Macaca fascicularis ADH5 (S-(hydroxymethyl)glutathione dehydrogenase)

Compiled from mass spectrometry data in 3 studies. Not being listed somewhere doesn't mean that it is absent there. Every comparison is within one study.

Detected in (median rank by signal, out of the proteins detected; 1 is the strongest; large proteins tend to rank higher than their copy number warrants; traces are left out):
- liver | no. 200 of 4300 (1 study)
- spinal cord | no. 340 of 5200 (1 study)
- cerebral cortex | no. 480 of 5300 (1 study)

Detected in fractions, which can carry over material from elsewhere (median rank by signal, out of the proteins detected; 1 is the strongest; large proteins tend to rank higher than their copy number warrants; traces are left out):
- cerebral cortex, synaptosomes | no. 830 of 7900 (1 study)